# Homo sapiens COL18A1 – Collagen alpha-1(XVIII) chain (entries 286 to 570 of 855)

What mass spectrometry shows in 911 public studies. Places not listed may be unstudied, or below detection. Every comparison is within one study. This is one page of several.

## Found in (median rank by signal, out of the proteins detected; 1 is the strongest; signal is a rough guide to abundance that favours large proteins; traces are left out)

- neural stem cells | no. 2200 of 8400 (2 studies, 1900 to 2600)
- SUIT-2 cells | no. 1200 of 2500 (1 study)
- telencephalic organoids | no. 1900 of 5900 (1 study)
- RPTEC/TERT1 cells | no. 1400 of 3300 (2 studies, 1200 to 1600)
- menstrual blood-derived mesenchymal stem cells | no. 880 of 1300 (1 study)
- stem cell-derived cerebral organoids | no. 1800 of 5600 (1 study)
- motor cortex | no. 1400 of 3000 (1 study)
- hepatocyte spheroids | no. 1400 of 3200 (3 studies, 1100 to 1600)
- H9 embryonic stem cells | no. 1700 of 4600 (1 study)
- proximal colon | no. 980 of 1600 (1 study)
- induced pluripotent stem cells | no. 2100 of 7300 (17 studies, middle half 1500 to 2600)
- stem cell-derived islets | no. 1700 of 4700 (1 study)
- distal colon | no. 1000 of 1600 (1 study)
- HFFF-TERT fibroblasts | no. 2100 of 6900 (2 studies, 1400 to 2800)
- pancreatic duct-like organoids | no. 1800 of 5200 (2 studies, 720 to 2900)
- right atrium | no. 1800 of 5200 (2 studies, 1300 to 2400)
- entorhinal cortex | no. 1800 of 4800 (1 study)
- HFFF-TERT fibroblasts (Homo sapiens with Vaccinia virus) | no. 2100 of 6900 (2 studies, 1500 to 2800)
- adipocytes | no. 1400 of 3000 (1 study)
- MDA-MB-231 cells | no. 2100 of 6600 (6 studies, 650 to 4600)
- Caki-2 cells | no. 1500 of 3300 (1 study)
- H226 cells | no. 1500 of 3100 (1 study)
- aortic smooth muscle cells | no. 1900 of 5300 (1 study)
- HFFF2 cells | no. 2200 of 6700 (1 study)
- HEL cells | no. 2000 of 5500 (1 study)
- myospheres | no. 1300 of 2500 (1 study)
- cancer-associated fibroblasts | no. 2200 of 6700 (2 studies, 860 to 3500)
- MRC-5 cells | no. 1600 of 3600 (2 studies, 440 to 2800)
- RD cells | no. 2400 of 7700 (2 studies, 1300 to 3500)
- NLF cells | no. 1600 of 3600 (1 study)
- middle temporal gyrus | no. 1600 of 3200 (1 study)
- vertebra bone marrow | no. 2000 of 5400 (1 study)
- hepatocytes | no. 1800 of 4500 (5 studies, 1500 to 2900)
- Hs 578T cells | no. 2100 of 5600 (2 studies, 1100 to 3100)
- HFF-1 cells | no. 1900 of 4700 (4 studies, 780 to 3200)
- pancreatic β-like cell spheroids | no. 1400 of 2400 (1 study)
- SK-N-SH cells (Homo sapiens with West Nile virus) | no. 1600 of 3200 (1 study)
- cytotrophoblast progenitor cells | no. 1500 of 2900 (1 study)
- Huh7 cells | no. 2500 of 7600 (7 studies, 550 to 4400)
- A549-ACE2 cells | no. 1900 of 4300 (1 study)
- NT2-D1 cells | no. 2000 of 4800 (1 study)
- teratoma | no. 1700 of 3400 (1 study)
- liver sinusoidal endothelial cells | no. 2400 of 6800 (1 study)
- epidermis of skin equivalent | no. 1800 of 3700 (1 study)
- iPS cells | no. 2500 of 7100 (2 studies, 2300 to 2600)
- TIG-3 cells | no. 2400 of 6700 (1 study)
- frontal lobe | no. 1600 of 3000 (1 study)
- sensorimotor cortex | no. 1700 of 3200 (1 study)
- tear fluid | no. 1400 of 2400 (3 studies, 1100 to 1900)
- HFFF-TERT fibroblasts (Homo sapiens with Human betaherpesvirus 5) | no. 2500 of 7000 (2 studies, 2300 to 2600)
- Tig120 fibroblasts | no. 1800 of 3500 (1 study)
- HepG2 cells | no. 2300 of 6000 (18 studies, middle half 1700 to 3200)
- OVCAR-3 cells | no. 2800 of 8700 (2 studies, 1800 to 3800)
- mesenchymal stem cells | no. 2100 of 4800 (2 studies, 1600 to 2600)
- BT-549 cells | no. 2600 of 7000 (1 study)
- A549-ACE2 cells (Homo sapiens with Severe acute respiratory syndrome coronavirus 2) | no. 2100 of 4800 (1 study)
- Caco-2 cells (Homo sapiens with Severe acute respiratory syndrome coronavirus 2) | no. 2600 of 7400 (1 study)
- IMR-90 cells | no. 2600 of 7500 (1 study)
- HEL92.1.7 cells | no. 2300 of 5800 (1 study)
- small airway | no. 1600 of 2600 (1 study)
- dermal fibroblasts | no. 2200 of 5300 (6 studies, 1200 to 3700)
- A549-ACE2 cells (Homo sapiens with Severe acute respiratory syndrome-related coronavirus) | no. 2100 of 4800 (1 study)
- 1411H cells | no. 1400 of 2100 (1 study)
- HK-2 cells (Homo sapiens with Severe acute respiratory syndrome coronavirus 2) | no. 2100 of 4300 (1 study)
- prefrontal cortex | no. 2900 of 8500 (1 study)
- Calu-3 cells (Homo sapiens with Severe acute respiratory syndrome coronavirus 2) | no. 2700 of 7400 (4 studies, 2500 to 4100)
- cerebellum | no. 1900 of 3500 (2 studies, 1800 to 2000)
- substantia nigra | no. 2300 of 5000 (2 studies, 2200 to 2300)
- iPSC-derived midbrain dopaminergic neurons | no. 2600 of 6800 (2 studies, 1800 to 3500)
- honeycomb cyst airway | no. 1900 of 3500 (1 study)
- cerebral cortex | no. 2400 of 5600 (3 studies, 800 to 2600)
- colon goblet cells | no. 2700 of 6800 (1 study)
- CaOV3 cells | no. 2300 of 5000 (1 study)
- organotypic epidermis | no. 2700 of 6700 (1 study)
- Caco-2 cells | no. 2600 of 6300 (2 studies, 2600 to 2700)
- Merkel cell carcinoma xenograft tumor (Homo sapiens with Mus musculus) | no. 3400 of 11000 (1 study)
- embryoid bodies | no. 2800 of 7200 (1 study)
- RCC4 cells | no. 2700 of 6300 (1 study)
- foreskin fibroblasts | no. 2400 of 4900 (2 studies, 860 to 3800)
- HUVEC-CS cells | no. 2600 of 5900 (1 study)
- A-498 cells | no. 3000 of 7400 (1 study)
- SKOV3-IP1 cells | no. 2800 of 6300 (1 study)
- NCI-H660 cells | no. 3400 of 9500 (1 study)
- SK-N-SH cells (Homo sapiens with Japanese encephalitis virus) | no. 2000 of 3200 (1 study)
- Calu-3 cells | no. 3100 of 7400 (2 studies, 2100 to 4100)
- SET-2 cells | no. 2800 of 5900 (1 study)
- temporal cortex | no. 2500 of 4800 (2 studies, 2200 to 2800)
- pancreatic cancer cell lines | no. 2200 of 3500 (1 study)
- white matter | no. 3100 of 6900 (1 study)
- HFF cells infected with parasites (Toxoplasma gondii with Homo sapiens) | no. 2400 of 4000 (1 study)
- 293T cells | no. 3300 of 7600 (1 study)
- C-28/I2 cells | no. 2300 of 3800 (1 study)
- 3D bone model | no. 2200 of 3300 (1 study)
- H1299 cells | no. 3200 of 7300 (3 studies, 2200 to 5300)
- 293T cells (Homo sapiens with Severe acute respiratory syndrome coronavirus 2) | no. 3300 of 7600 (1 study)
- CHME3 cells | no. 2300 of 3800 (1 study)
- brain organoids (Homo sapiens with Oropouche virus) | no. 2800 of 5200 (1 study)
- iPSC-derived macrophages | no. 3700 of 9100 (1 study)
- KGN cells | no. 2500 of 4100 (1 study)
- Purkinje cells | no. 2300 of 3400 (1 study)
- primary hepatocytes | no. 2900 of 5400 (2 studies, 2800 to 3000)
- CD4+CCR6+ T cells | no. 2800 of 5000 (1 study)
- SNU-423 cells | no. 3200 of 6600 (1 study)
- renal proximal tubular epithelial cells | no. 3400 of 7500 (1 study)
- renal proximal tubular epithelial cells (Homo sapiens with BK polyomavirus) | no. 3400 of 7500 (1 study)
- MRC-5 cells (Homo sapiens with Simian adenovirus Y25 with Severe acute respiratory syndrome coronavirus 2) | no. 3100 of 5900 (1 study)
- pancreatic cancer cells | no. 3300 of 7000 (2 studies, 2800 to 3900)
- LM2 cells | no. 3400 of 7100 (1 study)
- SK-N-BE(2) cells | no. 3100 of 6000 (1 study)
- K562 cells | no. 3400 of 7300 (9 studies, middle half 2900 to 4300)
- VL-17A cells | no. 3200 of 6100 (1 study)
- skeletal muscle myotubes | no. 2400 of 3600 (1 study)
- HFFF-TERT fibroblasts (Homo sapiens with human cytomegalovirus) | no. 3200 of 5800 (1 study)
- KYSE-270 cells | no. 3800 of 8300 (1 study)
- jejunal enterocytes | no. 3400 of 6200 (1 study)
- Ishikawa cells | no. 3500 of 6800 (1 study)
- MIA PaCa-2 cells | no. 3500 of 6500 (4 studies, 1500 to 5500)
- skin tumor | no. 3500 of 6500 (1 study)
- pluripotent stem cell-derived neurons | no. 2800 of 4100 (1 study)
- cultured cancer cells | no. 4000 of 8300 (1 study)
- SU.86.86 cells | no. 3900 of 7900 (1 study)
- A549 cells (Homo sapiens with Influenza B virus) | no. 3200 of 5300 (1 study)
- H4 cells | no. 3200 of 5100 (1 study)
- A549 cells | no. 3800 of 7400 (11 studies, middle half 3500 to 4400)
- LX-2 cells | no. 3800 of 7300 (2 studies, 2900 to 4800)
- PC-3 cells | no. 4100 of 8300 (2 studies, 3000 to 5200)
- cholangiocytes | no. 3900 of 7500 (1 study)
- HFFF2 cells (Homo sapiens with Human betaherpesvirus 5) | no. 3700 of 6800 (1 study)
- SW1990 cells | no. 3800 of 7000 (1 study)
- HepAD38 cells | no. 3100 of 4400 (1 study)
- HT-1080 cells | no. 4300 of 8900 (1 study)
- SW480 cells | no. 4000 of 7500 (4 studies, 3400 to 5800)
- T24 cells | no. 3700 of 6400 (2 studies, 1900 to 5500)
- dentate gyrus | no. 3300 of 4900 (1 study)
- N/TERT-1 keratinocytes | no. 3900 of 6900 (1 study)
- MCF7 cells | no. 4200 of 7600 (7 studies, 2600 to 5100)
- MD55A3 cells | no. 4400 of 7700 (1 study)
- articular chondrocytes | no. 4300 of 7200 (1 study)
- SW620 cells | no. 4300 of 7200 (1 study)
- low-grade serous ovarian carcinoma cell lines | no. 3700 of 5500 (1 study)
- BT-20 cells | no. 4600 of 8100 (1 study)
- HEK293T cells | no. 4800 of 8600 (5 studies, 2600 to 6500)
- GAMG cells | no. 4300 of 7000 (2 studies, 3800 to 4800)
- EA.hy926 cells | no. 4600 of 7900 (2 studies, 4000 to 5300)
- H460 cells | no. 4200 of 6500 (1 study)
- T47D cells | no. 4400 of 6900 (1 study)
- intestinal organoid monolayers (Homo sapiens with microbial community) | no. 4200 of 6300 (1 study)
- THP-1 macrophages | no. 4500 of 7100 (1 study)
- HEK293 cells | no. 4900 of 8200 (10 studies, middle half 3000 to 5500)
- H441 cells | no. 4700 of 7700 (2 studies, 4300 to 5100)
- HAP1 cells | no. 4500 of 7100 (3 studies, 3600 to 5900)
- PEO1 cells | no. 4400 of 6300 (1 study)
- THP-1 macrophages (Homo sapiens with Vaccinia virus) | no. 4700 of 7200 (1 study)
- iPSC-derived dopaminergic neurons | no. 5200 of 8800 (1 study)
- MDA-MB-468 cells | no. 5800 of 11000 (1 study)
- hippocampal graft (Homo sapiens with Mus musculus) | no. 4900 of 7600 (1 study)
- 1321N1 cells | no. 5800 of 11000 (1 study)
- HCT116 cells | no. 5300 of 8800 (4 studies, 3400 to 6200)
- MAST109 cells | no. 5300 of 8700 (1 study)
- DAOY cells | no. 4800 of 7000 (1 study)
- A2780 cells | no. 4900 of 7300 (1 study)
- iPSC-derived neural cells | no. 5200 of 8300 (1 study)
- OV231 cells | no. 4900 of 7200 (1 study)
- trophectoderm-like cells | no. 5400 of 8600 (1 study)
- glioma stem cells | no. 5500 of 8500 (2 studies, 4100 to 6900)
- HT-29 cells | no. 5800 of 9400 (2 studies, 5400 to 6300)
- gastric cancer cell lines | no. 5200 of 7500 (1 study)
- MEL202 R625G-DEG cells | no. 5500 of 7900 (1 study)
- A549 cells (Homo sapiens with Influenza A virus) | no. 5800 of 8600 (3 studies, 3300 to 5800)
- SH-SY5Y cells | no. 6100 of 9400 (3 studies, 730 to 6700)
- KCNR cells | no. 5900 of 8700 (1 study)
- PSN1 cells | no. 6000 of 8900 (1 study)
- LS180 cells | no. 7600 of 11000 (1 study)

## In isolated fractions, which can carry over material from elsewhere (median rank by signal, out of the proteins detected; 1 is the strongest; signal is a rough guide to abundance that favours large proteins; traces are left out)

- PANC-1 cells, extracellular vesicles | no. 6 of 2500 (1 study)
- iPSC-derived cardiomyocytes, culture medium | no. 12 of 1500 (1 study)
- aorta, heparin cation exchange peak | no. 15 of 1900 (1 study)
- cerebral cortex, microvessels | no. 34 of 6100 (1 study)
- LAPC-4 cells, extracellular vesicles | no. 49 of 5600 (1 study)
- iPSC-derived cardiac fibroblast matrix, decellularized extracellular matrix | no. 62 of 5700 (1 study)
- Man-13 embryonic stem cells, culture medium | no. 46 of 2300 (1 study)
- PANC-1 cells, culture medium | no. 42 of 1600 (3 studies, 16 to 250)
- blood vessel organoids, secretome | no. 32 of 510 (1 study)
- brain microvascular endothelial cells, extracellular vesicles (Homo sapiens with Escherichia coli) | no. 53 of 1200 (1 study)
- SW480 cells, extracellular vesicles | no. 79 of 2000 (1 study)
- SUIT-2 cells, culture medium | no. 93 of 1900 (1 study)
- aorta, whole extract | no. 76 of 1200 (1 study)
- cerebral organoids, culture medium | no. 21 of 79 (1 study)
- MDA-MB-231 cells, extracellular vesicles | no. 110 of 1900 (5 studies, 23 to 210)
- HEK293T cells, extracellular vesicles | no. 130 of 2300 (4 studies, 87 to 290)
- HCT116 cells, extracellular vesicles | no. 96 of 1200 (2 studies, 65 to 130)
- adipocytes, culture medium | no. 110 of 1600 (1 study)
- aorta, anion exchange late peak | no. 99 of 1200 (1 study)
- brain microvessels, microvessels | no. 120 of 1600 (1 study)
- medulloblastoma cell lines, extracellular vesicles | no. 40 of 180 (1 study)
- vascular smooth muscle cells, extracellular matrix | no. 66 of 480 (1 study)
- HPDE cells, culture medium | no. 140 of 2000 (1 study)
- cerebrospinal fluid, bead-enriched fraction | no. 93 of 880 (1 study)
- engineered vascular tissue, ECM-enriched extract (guanidine) | no. 290 of 7800 (1 study)
- cardiac progenitor cells, extracellular vesicles | no. 110 of 1100 (1 study)
- myotubes, culture medium | no. 160 of 2500 (1 study)
- MRC-5 cells, extracellular vesicles | no. 99 of 860 (2 studies, 65 to 130)
- MCF-7 cells, extracellular vesicles | no. 150 of 2000 (4 studies, 12 to 470)
- MIA PaCa-2 cells, culture medium | no. 170 of 2500 (3 studies, 150 to 410)
- HUVEC, extracellular matrix deposit | no. 140 of 1700 (1 study)
- HepG2 cells, culture medium | no. 120 of 1100 (1 study)
- virions (Zaire ebolavirus with Homo sapiens) | no. 210 of 3300 (1 study)
- LN-308 cells, culture medium | no. 130 of 1100 (1 study)
- aorta, anion exchange early peak | no. 140 of 1200 (1 study)
- brain microvascular endothelial cells, extracellular vesicles | no. 160 of 1500 (3 studies, 41 to 310)
- skin, soluble ECM extract | no. 110 of 700 (1 study)
- T-47D cells, extracellular vesicles | no. 110 of 690 (1 study)
- A549 cells, culture medium | no. 230 of 2900 (2 studies, 140 to 310)
- cancer-associated fibroblasts, culture medium | no. 200 of 2300 (2 studies, 61 to 350)
- SW480 cells, culture medium | no. 260 of 3700 (2 studies, 97 to 430)
- cerebrospinal fluid, extracellular vesicles | no. 160 of 1300 (1 study)
- AsPC-1 cells, culture medium | no. 160 of 1300 (1 study)
- glioma cells, extracellular vesicles | no. 140 of 980 (1 study)
- fibroblasts, culture medium | no. 110 of 510 (2 studies, 78 to 140)
- stem cells from human exfoliated deciduous teeth, culture medium | no. 220 of 2100 (1 study)
- placenta, extracellular matrix | no. 160 of 1100 (1 study)
- lung fibroblasts, extracellular matrix | no. 150 of 850 (1 study)
- colorectal cancer cell lines, culture medium | no. 320 of 4100 (1 study)
- blood plasma, depleted of abundant proteins | no. 240 of 2200 (6 studies, 140 to 300)
- palmar fascia, decellularized extracellular matrix | no. 100 of 430 (1 study)
- mesenchymal stromal cells, extracellular vesicles | no. 240 of 2200 (1 study)
- lung, extracellular matrix | no. 94 of 320 (1 study)
- lung scaffold, decellularized extracellular matrix | no. 120 of 480 (1 study)
- NCI-H358 cells in decellularized lung scaffold, extracellular matrix extract (Homo sapiens with Rattus norvegicus) | no. 290 of 3000 (1 study)
- liver, low-speed pellet | no. 330 of 3600 (1 study)
- LN-18 cells, culture medium | no. 120 of 510 (1 study)
- lung, insoluble fraction | no. 200 of 1400 (1 study)
- Capan-2 cells, culture medium | no. 130 of 560 (1 study)
- MDA-MB-231 cells, culture medium | no. 300 of 2700 (3 studies, 300 to 850)
- T24 cells, extracellular matrix | no. 170 of 880 (1 study)
- iPSC-derived astrocytes, culture medium | no. 330 of 3100 (1 study)
- atherosclerotic plaque, culture medium | no. 130 of 470 (1 study)
- dermal fibroblasts, extracellular matrix | no. 230 of 1400 (1 study)
- aortic valve, core matrisome extract | no. 170 of 740 (1 study)
- T98G cells, culture medium | no. 130 of 450 (1 study)
- aqueous humor, depleted of abundant proteins | no. 140 of 530 (1 study)
- RPE-1 cells, cell-derived extracellular matrix | no. 220 of 1200 (1 study)
- cerebral organoids, extracellular vesicles | no. 220 of 1300 (1 study)
- HEK293T cells, culture medium | no. 250 of 1600 (1 study)
- MIA PaCa-2 cells, cell surface | no. 230 of 1300 (1 study)
- cerebrospinal fluid, depleted of abundant proteins | no. 180 of 750 (3 studies, 170 to 260)
- NB-19 cells, culture medium | no. 180 of 750 (1 study)
- HCT116 cells, mitochondria | no. 350 of 2700 (1 study)
- glioblastoma cells, culture medium | no. 350 of 2400 (1 study)
- blood serum, depleted of abundant proteins | no. 230 of 960 (4 studies, 100 to 320)
- pancreatic cancer cell lines, culture medium | no. 400 of 2900 (2 studies, 370 to 430)
- COLO 205 cells, extracellular vesicles | no. 340 of 2100 (1 study)
- blood, depleted of abundant proteins | no. 250 of 1100 (1 study)
- blood plasma, extracellular vesicles | no. 340 of 1800 (3 studies, 270 to 630)
- adipose-derived stem cells, culture medium | no. 210 of 700 (1 study)
- HEK293 cells, culture medium | no. 400 of 2500 (1 study)
- PANC-1 cells, cell surface | no. 300 of 1400 (1 study)
- pancreatic stellate cells, culture medium | no. 270 of 1100 (1 study)
- keratinocytes, culture medium | no. 300 of 1400 (2 studies, 180 to 430)
- HCT116 cells, culture medium | no. 420 of 2500 (1 study)
- 1411H cells, culture medium | no. 270 of 990 (1 study)
- amniotic fluid, depleted of abundant proteins (Homo sapiens with Human cytomegalovirus) | no. 270 of 960 (1 study)
- urine, extracellular vesicles | no. 370 of 1700 (5 studies, 170 to 500)
- H522 cells, culture medium | no. 330 of 1300 (1 study)
- liver, microsomes | no. 580 of 3800 (1 study)
- engineered vascular tissue, soluble extract | no. 850 of 8100 (1 study)
- HT-29 cells, extracellular vesicles | no. 470 of 2300 (1 study)
- HNSCC cell lines, culture medium | no. 540 of 3000 (1 study)
- MDA-MB-468 cells, culture medium | no. 500 of 2400 (1 study)
- HT-29 cells, culture medium | no. 500 of 2200 (1 study)
- amniotic fluid, extracellular vesicles | no. 700 of 4100 (2 studies, 580 to 820)
- lung, soluble fraction | no. 540 of 2300 (1 study)
- induced pluripotent stem cells, culture medium | no. 450 of 1600 (1 study)
- breast adipose tissue, extracellular vesicles | no. 550 of 2300 (1 study)
- pancreatic stellate cells, cell surface | no. 480 of 1800 (1 study)
- dental pulp stem cells, culture medium | no. 550 of 2300 (1 study)
- PC-3 cells, extracellular vesicles | no. 700 of 3600 (1 study)
- colorectal cancer organoids, culture medium | no. 720 of 3700 (1 study)
- adipocytes, mitochondria | no. 540 of 2000 (1 study)
- HUVEC, culture medium | no. 680 of 3100 (1 study)
- bone marrow mesenchymal stromal cells, culture medium | no. 540 of 1900 (1 study)
- lung cancer cell lines, culture medium | no. 840 of 4100 (1 study)
- iPSC-derived motor neurons, synaptosomes | no. 760 of 3300 (1 study)
- COLO 205 cells, culture medium | no. 620 of 2200 (1 study)
- trophectoderm stem cells, extracellular vesicles | no. 630 of 2300 (1 study)
- NLF cells, plasma membrane | no. 920 of 4300 (1 study)